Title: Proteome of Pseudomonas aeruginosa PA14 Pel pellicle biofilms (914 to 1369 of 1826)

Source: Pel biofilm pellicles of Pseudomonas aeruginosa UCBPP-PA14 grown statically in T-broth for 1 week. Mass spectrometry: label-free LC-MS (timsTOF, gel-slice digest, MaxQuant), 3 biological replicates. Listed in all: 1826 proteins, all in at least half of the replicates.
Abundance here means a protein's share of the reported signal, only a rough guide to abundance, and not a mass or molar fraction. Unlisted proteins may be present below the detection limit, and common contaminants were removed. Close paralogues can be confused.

PA14_45430, Putative short-chain dehydrogenase	49 ppm
rpsP, Small ribosomal subunit protein bS16	49 ppm
lysS, Lysine--tRNA ligase	49 ppm
kdgA, 2-dehydro-3-deoxy-phosphogluconate aldolase	49 ppm
arnD, Probable 4-deoxy-4-formamido-L-arabinose-phosphoundecaprenol deformylase ArnD	49 ppm
ppc, Phosphoenolpyruvate carboxylase	49 ppm
waaC, Lipopolysaccharide heptosyltransferase I	49 ppm
PA14_58270, DUF2138 domain-containing protein	49 ppm
PA14_71240, Putative dipeptidase	49 ppm
PA14_01390, Putative Sco1/SenC family protein	49 ppm
PA14_47440, Putative 2-hydroxyacid dehydrogenase	48 ppm
mdcA, Malonate decarboxylase alpha subunit	48 ppm
hpd, 4-hydroxyphenylpyruvate dioxygenase	48 ppm
PA14_12900, Histone-like protein HU form N	48 ppm
adk, Adenylate kinase	48 ppm
moaE, MPT synthase subunit 2	48 ppm
PA14_21980, Putative ribosomal-protein-serine acetyltransferase	48 ppm
icc, 3,5-cyclic adenosine monophosphate phosphodiesterase CpdA	47 ppm
parC, DNA topoisomerase 4 subunit A	47 ppm
atpF, ATP synthase subunit b	47 ppm
PA14_06300, Putative acetyltransferase, GNAT family	47 ppm
PA14_13110, Probable medium-chain acyl-CoA ligase	47 ppm
bcp, Thioredoxin peroxidase	46 ppm
nagA, Putative N-acetylglucosamine-6-phosphate deacetylase	46 ppm
muiA, Putative mucoidy inhibitor A	46 ppm, detected in 2 of 3
cycB, Cytochrome c5	46 ppm
PA14_06980, Putative dehydrogenase	46 ppm
PA14_71570, Putative glucose-6-phosphate 1-epimerase	46 ppm
PA14_19830, DUF1329 domain-containing protein	46 ppm
PA14_65720, Putative lipoprotein	45 ppm
PA14_25420, PilZ domain-containing protein	45 ppm
PA14_56530, Putative beta-lactamase	45 ppm
PA14_46620, Putative pyridine nucleotide-disulphide oxidoreductase	45 ppm
pheC, Cyclohexadienyl dehydratase	44 ppm
rpsG, Small ribosomal subunit protein uS7	44 ppm
PA14_40430, Putative O-Methyltransferase	44 ppm
pchF, Pyochelin synthetase PchF	44 ppm
PA14_29390, Phage_base_V domain-containing protein	44 ppm
ilvI, Acetolactate synthase	44 ppm
PA14_04220, Putative binding protein component of ABC transporter	44 ppm
PA14_46540, phospholipase D	44 ppm
PA14_31840, Putative protease	43 ppm
PA14_11250, dTDP-4-dehydrorhamnose reductase	43 ppm
fmt, Methionyl-tRNA formyltransferase	43 ppm, detected in 2 of 3
yicC, Putative alpha helix protein	43 ppm
anr, Transcriptional regulator Anr	43 ppm
iutA, Putative TonB-dependent receptor	43 ppm
PA14_61450, Cupin fold metalloprotein WbuC cupin domain-containing protein	43 ppm
cumA, Putative multicopper oxidase	43 ppm
PA14_04890, Putative zinc protease	43 ppm
coaC, Coenzyme A biosynthesis bifunctional protein CoaBC	42 ppm
yciI, Putative cytoplasmic protein	42 ppm
lolB, Outer-membrane lipoprotein LolB	42 ppm
PA14_55200, Probable amidase	42 ppm
murG, UDP-N-acetylglucosamine--N-acetylmuramyl-(pentapeptide) pyrophosphoryl-undecaprenol N-acetylglucosamine transferase	42 ppm
hutC, Histidine utilization genes repressor protein	42 ppm
rpsD, Small ribosomal subunit protein uS4	42 ppm
nuoB, NADH-quinone oxidoreductase subunit B	42 ppm
PA14_50900, UPF0225 protein PA14_50900	41 ppm, detected in 2 of 3
PA14_42090, Putative acyl-CoA thiolase	41 ppm
PA14_30430, Thiosulfate sulfurtransferase	41 ppm
aldG, Putative oxidoreductase	41 ppm
PA14_67140, Putative translation initiation inhibitor	41 ppm
PA14_14530, Cyclic-guanylate-specific phosphodiesterase	41 ppm, detected in 2 of 3
PA14_36270, Putative 3-hydroxyisobutyrate dehydrogenase	41 ppm
PA14_40030, Putative enzyme	41 ppm
PA14_63100, Putative ferredoxin	41 ppm
folP, Dihydropteroate synthase	40 ppm
PA14_54340, DUF4845 domain-containing protein	40 ppm
algC, Phosphomannomutase/phosphoglucomutase	40 ppm
purH, Bifunctional purine biosynthesis protein PurH	40 ppm
PA14_63370, Putative glycine cleavage system H protein	40 ppm
PA14_46890, Putative short-chain dehydrogenase	40 ppm
rpsS, Small ribosomal subunit protein uS19	40 ppm
gltK, Putative permease of ABC transporter	40 ppm
PA14_65470, HDOD domain-containing protein	39 ppm
clpA, Putative ClpA/B protease ATP binding subunit	39 ppm
dnaA, Chromosomal replication initiator protein DnaA	39 ppm
mtnD, Acireductone dioxygenase	39 ppm
PA14_48320, Thioredoxin family protein	39 ppm
mucB, Negative regulator for alginate biosynthesis MucB	39 ppm
PA14_62230, APH domain-containing protein	39 ppm, detected in 2 of 3
PA14_13600, Putative binding protein component of ABC transpor	38 ppm
fdxA, Ferredoxin	38 ppm, detected in 2 of 3
PA14_18020, Putative phenazine biosynthesis protein, PhzF family	38 ppm
PA14_12730, Possible isochorismatase family protein	38 ppm
rpmC, Large ribosomal subunit protein uL29	38 ppm
PA14_01240, Carbonic anhydrase	38 ppm
rho, Transcription termination factor Rho	38 ppm
plsX, Phosphate acyltransferase	38 ppm
sfsA, Sugar fermentation stimulation protein homolog	38 ppm
PA14_60110, dUTPase-like domain-containing protein	38 ppm, detected in 2 of 3
PA14_21860, Sel1 repeat family protein	37 ppm
yaaJ, Putative Na+/alanine symporter	37 ppm
rplA, Large ribosomal subunit protein uL1	37 ppm
epd, D-erythrose 4-phosphate dehydrogenase	37 ppm
PA14_00070, D,D-heptose 1,7-bisphosphate phosphatase	37 ppm
serA, 2-oxoglutarate reductase	37 ppm
purU2, Formyltetrahydrofolate deformylase	37 ppm
rpoD, RNA polymerase sigma factor RpoD	37 ppm
yajC, Sec translocon accessory complex subunit YajC	37 ppm, detected in 2 of 3
plcB, Phospholipase C, PlcB	37 ppm
aspS, Aspartate--tRNA(Asp/Asn) ligase	36 ppm
PA14_00670, DUF1993 domain-containing protein	36 ppm
PA14_51010, RES domain-containing protein	36 ppm
PA14_50630, Lipoprotein	36 ppm
kup, Probable potassium transport system protein Kup	36 ppm
xcpQ, General secretion pathway protein D	36 ppm
ilvG, Putative decarboxylase	36 ppm
cysH, Adenosine 5'-phosphosulfate reductase	36 ppm
PA14_30830, Putative two-component response regulator	36 ppm
PA14_32420, Putative Zn-dependent oxidoreductase	36 ppm
PA14_44590, Putative acyl-CoA dehydrogenase	36 ppm
ccpR, Cytochrome c551 peroxidase	36 ppm, detected in 2 of 3
PA14_68810, Putative adenylate cyclase	36 ppm
nudC, NAD-capped RNA hydrolase NudC	36 ppm
PA14_68490, Putative thioesterase	35 ppm
gspE, Putative general secretory pathway related protein	35 ppm
PA14_06040, Zn_protease domain-containing protein	35 ppm
PA14_45120, DUF1937 domain-containing protein	35 ppm
PA14_24360, Autotransporter domain-containing protein	35 ppm
PA14_03220, Type VI secretion system tip protein VgrG	35 ppm
rpmA, Large ribosomal subunit protein bL27	35 ppm
PA14_66580, Putative Type II secretory pathway protein	35 ppm
PA14_12110, UPF0250 protein PA14_12110	35 ppm
PA14_56730, Saccharopine dehydrogenase NADP binding domain-containing protein	35 ppm
PA14_67975, Putative outer membrane biogenesis protein	35 ppm
PA14_24730, Deoxyguanosinetriphosphate triphosphohydrolase-like protein	34 ppm
PA14_65795, Probable acetolactate synthase large subunit	34 ppm
gloA1, Lactoylglutathione lyase	34 ppm
hisC1, Histidinol-phosphate aminotransferase	34 ppm
PA14_05060, DUF4426 domain-containing protein	34 ppm
PA14_47090, Serine protease	34 ppm
PA14_67640, DUF4124 domain-containing protein	34 ppm
PA14_70930, Putative long-chain acyl-CoA thioester hydrolase	33 ppm
PA14_21940, Alkaline phosphatase family protein	33 ppm
PA14_62650, DUF748 domain-containing protein	33 ppm
lolA, Outer-membrane lipoprotein carrier protein	33 ppm
PA14_29150, CENP-V/GFA domain-containing protein	33 ppm
dhT, Dihydropyrimidinase	33 ppm
spuF, Spermidine/putrescine import ATP-binding protein PotA	33 ppm, detected in 2 of 3
rpsQ, Small ribosomal subunit protein uS17	33 ppm
PA14_66000, Putative oxidoreductase	33 ppm
infB, Translation initiation factor IF-2	33 ppm
PA14_13650, Putative sugar phosphatase	33 ppm
PA14_32370, Putative DNA damage-inducible protein	33 ppm
PA14_40280, Peptidase	33 ppm
dppF, Di/tripeptide transport ATP-binding protein DppF	32 ppm
PA14_19030, DUF4349 domain-containing protein	32 ppm
opmL, Putative outer membrane protein	32 ppm
PA14_21900, Putative HAD-superfamily hydrolase	32 ppm
glgX, Putative glycosyl hydrolase	32 ppm
PA14_62660, DUF2845 domain-containing protein	32 ppm
mucD, Periplasmic serine endoprotease DegP-like	32 ppm, detected in 2 of 3
PA14_07780, Putative phosphotransferase	32 ppm
atsR, Putative binding protein component of ABC transporter	32 ppm
phoA, Alkaline phosphatase H	32 ppm
pcaG, Protocatechuate 3,4-dioxygenase, alpha subunit	32 ppm
PA14_15120, Putative membrane or periplasmic protein	32 ppm, detected in 2 of 3
sdhD, Succinate dehydrogenase hydrophobic membrane anchor subunit	32 ppm
fixR, Putative short-chain alcohol dehydrogenase	32 ppm
arnA, Bifunctional polymyxin resistance protein ArnA	32 ppm, detected in 2 of 3
PA14_47120, Carboxypeptidase regulatory-like domain-containing protein	32 ppm
amn, AMP nucleosidase	32 ppm
lldD, L-lactate dehydrogenase	32 ppm
lipA, Lipoyl synthase	32 ppm
PA14_56540, Putative flavoprotein	32 ppm
PA14_53110, Probable oxidoreductase	32 ppm
PA14_03210, Secreted protein	32 ppm
wbpM, Nucleotide sugar epimerase/dehydratase WbpM	31 ppm, detected in 2 of 3
PA14_53200, DUF2059 domain-containing protein	31 ppm
amaB, N-carbamoyl-beta-alanine amidohydrolase	31 ppm
PA14_27580, Putative glutathione S-transferase	31 ppm
PA14_16150, Putative phage shock protein	31 ppm, detected in 2 of 3
PA14_11740, Transporter substrate-binding domain-containing protein	31 ppm
gpmI, 2,3-bisphosphoglycerate-independent phosphoglycerate mutase	31 ppm
pilJ, Type IV pili methyl-accepting chemotaxis transducer PilJ	31 ppm
gshA, Glutamate--cysteine ligase	31 ppm
uvrA, UvrABC system protein A	31 ppm
PA14_06460, Putative hydrolase	31 ppm
PA14_32790, Filamentous haemagglutinin FhaB/tRNA nuclease CdiA-like TPS domain-containing protein	31 ppm
rpoN, RNA polymerase sigma-54 factor	31 ppm
glxR, Putative oxidoreductase	31 ppm
PA14_32905, Enterochelin esterase N-terminal domain-containing protein	31 ppm
PA14_31680, Autotransporter assembly factor TamA	30 ppm
PA14_69110, Putative oxidoreductase, zinc-binding	30 ppm
PA14_39530, Putative hydroxylase molybdopterin-containing subunit	30 ppm
PA14_04290, Putative integral membrane protein	30 ppm
fimX, Uncharacterized protein	30 ppm
astE, Succinylglutamate desuccinylase	30 ppm
dsbG, Thiol:disulfide interchange protein	30 ppm
PA14_07850, Putative binding protein component of ABC transporter	30 ppm
ccoN, Cytochrome-c oxidase	30 ppm
PA14_01110, Phage_base_V domain-containing protein	30 ppm
nuoI, NADH-quinone oxidoreductase subunit I	30 ppm
pelA, Glyco_hydro_114 domain-containing protein	29 ppm
yadG, Putative ABC transporter, ATP-binding protein	29 ppm
eno, Enolase	29 ppm
cvaB, Putative toxin transporter	29 ppm
ureC, Urease subunit alpha	29 ppm
PA14_21440, Putative HIT family protein	29 ppm, detected in 2 of 3
PA14_14900, Ancillary SecYEG translocon subunit	29 ppm
orfJ, Putative glycosyl transferase	29 ppm
katB, Catalase	29 ppm
piuA, Putative outer membrane ferric siderophore receptor	29 ppm
PA14_35790, Putative homospermidine synthase	29 ppm
PA14_23420, Putative zinc-binding dehydrogenase	29 ppm
ptsN, Nitrogen regulatory IIA protein	29 ppm, detected in 2 of 3
rmlD, dTDP-4-dehydrorhamnose reductase	29 ppm, detected in 2 of 3
folB, 7,8-dihydroneopterin aldolase	29 ppm
PA14_43740, Putative 5-oxo-L-prolinase	28 ppm
PA14_14160, Putative acetyltransferase	28 ppm
PA14_60050, Putative plasmid stablization protein	28 ppm
der, GTPase Der	28 ppm
soxA, Sarcosine oxidase alpha subunit	28 ppm
purF, Amidophosphoribosyltransferase	28 ppm, detected in 2 of 3
pqqB, Coenzyme PQQ synthesis protein B	28 ppm
yjgQ, Putative permease	28 ppm
PA14_65570, Histidine kinase	28 ppm
PA14_62680, CsbD-like domain-containing protein	28 ppm
pvdQ, Penicillin acylase-related protein	28 ppm
kdsA, 2-dehydro-3-deoxyphosphooctonate aldolase	28 ppm
PA14_53260, Tryptophan synthase beta chain-like PALP domain-containing protein	28 ppm
nrdA, Ribonucleoside-diphosphate reductase	28 ppm
PA14_14860, HTH cro/C1-type domain-containing protein	28 ppm
htpX, Protease HtpX	28 ppm
tig, Trigger factor	27 ppm
PA14_00480, DUF1161 domain-containing protein	27 ppm
PA14_07500, cyclic-guanylate-specific phosphodiesterase	27 ppm
PA14_43520, DUF4892 domain-containing protein	27 ppm, detected in 2 of 3
PA14_21190, cyclic-guanylate-specific phosphodiesterase	27 ppm
PA14_38010, Alkaline phosphatase family protein	27 ppm
PA14_13510, Putative transcriptional regulator, LysR family	27 ppm
mexA, RND multidrug efflux membrane fusion protein MexA	27 ppm
PA14_61150, Putative oxidoreductase	27 ppm
PA14_38220, Putative siderophore-interacting protein	26 ppm
hpaA, 4-hydroxyphenylacetate 3-monooxygenase large chain	26 ppm
PA14_31580, Putative acyl-CoA dehydrogenase	26 ppm
PA14_07330, DUF805 domain-containing protein	26 ppm
rhlR, Acylhomoserine lactone dependent transcriptional regulator	26 ppm
yjbN, tRNA-dihydrouridine(20/20a) synthase	26 ppm
dnaE, DNA polymerase III subunit alpha	26 ppm
ppk, Polyphosphate kinase	26 ppm
cueR, Putative transcriptional regulator	26 ppm
clpB, Putative ClpA/B-type chaperone	25 ppm
pslH, Possible glycosyltransferase	25 ppm
PA14_26690, Putative enoyl-CoA hydratase	25 ppm
PA14_05600, Bifunctional (P)ppGpp synthetase/guanosine-3',5'-bis(Diphosphate) 3'-pyrophosphohydrolase	25 ppm
PA14_44910, Alpha/beta hydrolase	25 ppm
PA14_25220, Peptidoglycan-binding protein CsiV	25 ppm, detected in 2 of 3
nfuA, Fe/S biogenesis protein NfuA	25 ppm
fabV, Enoyl-[acyl-carrier-protein] reductase [NADH]	25 ppm
PA14_45930, EAL domain-containing protein	25 ppm
PA14_19740, Putative enoyl CoA-hydratase/isomerase family protein	25 ppm
htpG, Chaperone protein HtpG	25 ppm
def, Peptide deformylase	25 ppm
PA14_39270, Transporter	25 ppm
PA14_72470, Putative cytochrome c-type protein	25 ppm
rhlB, ATP-dependent RNA helicase RhlB	25 ppm
pcaC, Gamma-carboxymuconolactone decarboxylase	25 ppm
PA14_68000, Probable Fe(2+)-trafficking protein	24 ppm
PA14_61720, Tetratricopeptide repeat protein	24 ppm
nuoA1, NADH-quinone oxidoreductase subunit A 1	24 ppm
pctA, Chemotactic transducer PctA	24 ppm, detected in 2 of 3
PA14_21220, UspA domain-containing protein	24 ppm
PA14_12160, Putative murein transglycosylase	24 ppm
PA14_43300, Putative esterase	24 ppm
PA14_18960, Tli4_C domain-containing protein	24 ppm
crc, Exodeoxyribonuclease III	24 ppm
opmB, Putative outer membrane protein	23 ppm, detected in 2 of 3
clpX, ATP-dependent Clp protease ATP-binding subunit ClpX	23 ppm
surE, 5'-nucleotidase SurE	23 ppm
bolA, Morphogene protein BolA	23 ppm
PA14_61520, Spore coat protein U/FanG domain-containing protein	23 ppm
PA14_59630, Pesticin C-terminal domain-containing protein	23 ppm
morB, Morphinone reductase	23 ppm, detected in 2 of 3
PA14_59150, Putative single-stranded DNA binding protein	23 ppm
PA14_66190, Serine/threonine protein kinase	23 ppm
PA14_57480, Putative lipoprotein	23 ppm
PA14_56870, DUF1513 domain-containing protein	23 ppm
gltD, Glutamate synthase small chain	23 ppm, detected in 2 of 3
PA14_31440, DUF4946 domain-containing protein	23 ppm
cysG, Siroheme synthase	22 ppm
hepA, RNA polymerase-associated protein RapA	22 ppm, detected in 2 of 3
orfL, Putative group 1 glycosyl transferase	22 ppm, detected in 2 of 3
PA14_63270, Putative short-chain dehydrogenase	22 ppm
yfcG, Probable glutathione S-transferase	22 ppm
selA, L-seryl-tRNA(Sec) selenium transferase	22 ppm
clsA, Cardiolipin synthase A	22 ppm
PA14_00900, Type VI secretion system-associated protein TagF	22 ppm
PA14_40880, Putative aminoglycoside phosphotransferase	22 ppm, detected in 2 of 3
dgt, Probable deoxyguanosinetriphosphate triphosphohydrolase	22 ppm, detected in 2 of 3
yhiI, Putative membrane fusion protein	22 ppm
secF, Protein-export membrane protein SecF	22 ppm
cysB, Transcriptional regulator CysB	22 ppm
nusA, Transcription termination/antitermination protein NusA	22 ppm, detected in 2 of 3
pykA, Pyruvate kinase	22 ppm
relA, GTP pyrophosphokinase	22 ppm
PA14_50930, Uncharacterized protein	22 ppm, detected in 2 of 3
psrA, Transcriptional regulator PsrA	22 ppm
soj, Chromosome partitioning protein	22 ppm
nfeD, Putative membrane-bound protease	22 ppm, detected in 2 of 3
pyrD, Dihydroorotate dehydrogenase (quinone)	22 ppm
PA14_58230, DUF2135 domain-containing protein	21 ppm
soxB, Sarcosine oxidase, beta subunit	21 ppm, detected in 2 of 3
dipZ2, Thiol:disulfide interchange protein DsbD	21 ppm
PA14_20980, Putative short chain dehydrogenas	21 ppm, detected in 2 of 3
PA14_23730, Putative transcriptional regulator lysR family	21 ppm
aphA, Acetylpolyamine aminohydrolase	21 ppm
ycfJ, Putative outer membrane protein	21 ppm
pyoS3I, Immunity protein S3I structureal protein	21 ppm
msrP, Protein-methionine-sulfoxide reductase catalytic subunit MsrP	21 ppm
hpcB, Homoprotocatechuate 2,3-dioxygenase	21 ppm
metR, HTH-type transcriptional regulator MetR	21 ppm
ureA, Urease subunit gamma	21 ppm
pstA, Phosphate transport system permease protein PstA	21 ppm, detected in 2 of 3
bfrG, Putative outer membrane ferric siderophore receptor	21 ppm
PA14_24370, Alpha/beta hydrolase	21 ppm
ispB, Octylprenyl diphosphate synthase	21 ppm
tesB, TesB, acyl-CoA thioesterase II	21 ppm
PA14_30380, Putative DsrH family protein	21 ppm
PA14_00650, Cupin domain-containing protein	20 ppm
glnE, Bifunctional glutamine synthetase adenylyltransferase/adenylyl-removing enzyme	20 ppm
pqsD, 3-oxoacyl-[acyl-carrier-protein] synthase III	20 ppm
PA14_13420, Inhibitor of vertebrate lysozyme	20 ppm, detected in 2 of 3
gntR, Transcriptional regulator GntR	20 ppm
phnA, Anthranilate synthase component 1	20 ppm, detected in 2 of 3
minD, Cell division inhibitor MinD	20 ppm
hpcD, 5-carboxymethyl-2-hydroxymuconate isomerase	20 ppm
tex, Putative transcriptional accessory protein	20 ppm
metW, Putative methionine biosynthesis protein	20 ppm
secD, Protein translocase subunit SecD	20 ppm
secY, Protein translocase subunit SecY	20 ppm
aroE, Shikimate dehydrogenase (NADP(+))	20 ppm, detected in 2 of 3
cysA, Sulfate/thiosulfate import ATP-binding protein CysA	20 ppm
PA14_20870, Putative membrane protein	20 ppm
PA14_40780, DUF934 domain-containing protein	20 ppm, detected in 2 of 3
ppiD, Peptidylprolyl isomerase	20 ppm
PA14_53300, Alkyl hydroperoxide reductase C	20 ppm
purB, Adenylosuccinate lyase	20 ppm
PA14_21970, Probable transcriptional regulator	20 ppm
PA14_47060, Putative short chain dehydrogenase	20 ppm
PA14_21020, Putative non-ribosomal peptide synthetase	20 ppm
mtnA, Methylthioribose-1-phosphate isomerase	19 ppm
PA14_69780, YjbQ family protein	19 ppm
arcC, Carbamate kinase	19 ppm, detected in 2 of 3
PA14_08050, Putative tail fiber protein	19 ppm
PA14_17510, Putative TolB-like translocation protein	19 ppm
PA14_40650, Secreted protein	19 ppm
PA14_63840, Putative membrane protein	19 ppm
lptC, Lipopolysaccharide export system protein LptC	19 ppm, detected in 2 of 3
PA14_56250, Putative enoyl-CoA hydratase/isomerase	19 ppm
potD, Polyamine ABC transporter protein	19 ppm
orfM, Putative NAD dependent epimerase/dehydratase	19 ppm, detected in 2 of 3
PA14_57070, DUF481 domain-containing protein	19 ppm
PA14_41710, Putative membrain protein	19 ppm, detected in 2 of 3
comL, Outer membrane protein assembly factor BamD	19 ppm
PA14_16330, WG repeat-containing protein	19 ppm
aefA, Putative small-conductance mechanosensitive channel protein	19 ppm
flgG, Flagellar basal-body rod protein FlgG	18 ppm
PA14_21840, Putative periplasmic binding protein	18 ppm
holB, DNA polymerase III subunit delta	18 ppm
PA14_53400, Probable oxidoreductase	18 ppm
ihfB, Integration host factor subunit beta	18 ppm
PA14_67850, Putative ABC-type amino acid transport protein, periplasmic component	18 ppm
gbt, Glycine betaine transmethylase	18 ppm
infA, Translation initiation factor IF-1	18 ppm
psfA, Putative glutathione S-transferase	18 ppm
cysN, Multifunctional fusion protein	18 ppm
grx, Glutaredoxin	18 ppm
PA14_38710, MmcQ/YjbR family DNA-binding protein	18 ppm, detected in 2 of 3
PA14_33960, Phage_base_V domain-containing protein	18 ppm, detected in 2 of 3
atpB, ATP synthase subunit a	18 ppm
PA14_00210, Putative lysin domain	18 ppm
folE1, GTP cyclohydrolase 1	18 ppm
aroQ1, 3-dehydroquinate dehydratase	18 ppm
pilQ, Type 4 fimbrial biogenesis outer membrane protein PilQ	18 ppm
plsB, Glycerol-3-phosphate acyltransferase	18 ppm, detected in 2 of 3
PA14_52370, Bacterial virulence domain-containing protein	18 ppm, detected in 2 of 3
bapA, Putative ATP-binding/permease fusion ABC transporter	18 ppm
PA14_37690, Putative sensory box protein	18 ppm
PA14_12690, Possible glyoxalase	17 ppm
pgk, Phosphoglycerate kinase	17 ppm, detected in 2 of 3
PA14_44830, Putative polysaccharide deacetylase	17 ppm
csrA, Translational regulator CsrA	17 ppm
aprF, Alkaline protease secretion outer membrane protein AprF	17 ppm, detected in 2 of 3
yfdZ, Putative aminotransferase	17 ppm
PA14_16740, Putative carboxyvinyl-carboxyphosphonate phosphorylmutase	17 ppm
dsdA, Probable D-serine dehydratase	17 ppm
phaD, Putative transcriptional regulator, TetR family	17 ppm
PA14_70050, DUF1318 domain-containing protein	17 ppm
PA14_57050, Putative short chain dehydrogenase	17 ppm
thrC, Threonine synthase	17 ppm
arsC, Putative glutaredoxin	17 ppm, detected in 2 of 3
recA, Protein RecA	17 ppm
PA14_25040, Universal stress protein	17 ppm, detected in 2 of 3
rpoS, RNA polymerase sigma factor RpoS	17 ppm
ubiC, Probable chorismate pyruvate-lyase	17 ppm, detected in 2 of 3
murA, UDP-N-acetylglucosamine 1-carboxyvinyltransferase	17 ppm
PA14_58515, Putative allophanate hydrolase subunit 2	17 ppm
PA14_04020, DUF6436 domain-containing protein	17 ppm, detected in 2 of 3
PA14_16610, Putative lipoprotein	17 ppm
katE, Catalase	16 ppm
PA14_30390, Putative sulphur reductase protein	16 ppm
maf-1, 7-methyl-GTP pyrophosphatase	16 ppm
PA14_44920, Tle cognate immunity protein 4 C-terminal domain-containing protein	16 ppm
icp, Inhibitor of cysteine peptidase	16 ppm
prpD, 2-methylcitrate dehydratase	16 ppm
PA14_11140, Putative nonribosomal peptide synthetase	16 ppm, detected in 2 of 3
PA14_26590, Putative transcriptional regulator, GntR family	16 ppm, detected in 2 of 3
aguB, N-carbamoylputrescine amidohydrolase	16 ppm
sltB1, Soluble lytic transglycosylase B	16 ppm
PA14_16600, Putative hydrolase, alpha/beta family	16 ppm
PA14_30620, Putative transcriptional regulator, AraC family	16 ppm
PA14_35240, CTP synthase (glutamine hydrolyzing)	16 ppm
PA14_48770, Putative transcriptional regulator	16 ppm, detected in 2 of 3
PA14_57510, Putative secreted lipoprotein	16 ppm
PA14_10820, Putative HDIG domain protein	16 ppm, detected in 2 of 3
nadD, Probable nicotinate-nucleotide adenylyltransferase	16 ppm
PA14_26650, Putative short-chain dehydrogenase	16 ppm, detected in 2 of 3
PA14_53850, Probable oxidoreductase	16 ppm
uspA, Putative universal stress protein	16 ppm
plcH, Phospholipase C	16 ppm
PA14_53740, RidA family protein	16 ppm
opgH, Glucans biosynthesis glucosyltransferase H	16 ppm, detected in 2 of 3
PA14_53590, Uncharacterized protein	16 ppm
PA14_32830, Teneurin-like YD-shell domain-containing protein	16 ppm
srkA, Stress response kinase A	16 ppm
PA14_45210, Putative D-aminopeptidase	16 ppm
phnW, 2-aminoethylphosphonate--pyruvate transaminase	16 ppm
PA14_11890, Oxidoreductase	16 ppm
PA14_16340, Multidrug ABC transporter ATPase	16 ppm
PA14_52490, Phage neck terminator protein gp12-like domain-containing protein	16 ppm
PA14_51020, DUF2384 domain-containing protein	15 ppm
gpsA, Glycerol-3-phosphate dehydrogenase [NAD(P)+]	15 ppm
PA14_27940, Putative two-component response regulator	15 ppm
trpS, Tryptophan--tRNA ligase	15 ppm, detected in 2 of 3
fumC2, Fumarate hydratase class II	15 ppm
PA14_33590, Thiamine pyrophosphate-binding protein	15 ppm, detected in 2 of 3
PA14_09950, Putative oxidoreductase	15 ppm
argS, Arginine--tRNA ligase	15 ppm, detected in 2 of 3
PA14_15580, Possible Type II restriction enzyme, methylase subunit	15 ppm
ccmC, Heme exporter protein C	15 ppm, detected in 2 of 3
PA14_50570, Tetratricopeptide repeat protein	15 ppm
PA14_14490, Putative hydrolase	15 ppm
PA14_12820, Histidine kinase	15 ppm
helX, Probable thioredoxin	15 ppm
zipA, Cell division protein ZipA	15 ppm
PA14_28950, CENP-V/GFA domain-containing protein	15 ppm, detected in 2 of 3
PA14_46520, Lipoprotein	15 ppm
yidC, Membrane protein insertase YidC	15 ppm
glpQ, Glycerophosphoryl diester phosphodiesterase, periplasmic	15 ppm
PA14_67520, DUF3999 domain-containing protein	15 ppm
fda, Fructose-1,6-bisphosphate aldolase	15 ppm
ftsE, Cell division ATP-binding protein FtsE	15 ppm
PA14_11260, Putative NAD-dependent epimerase	14 ppm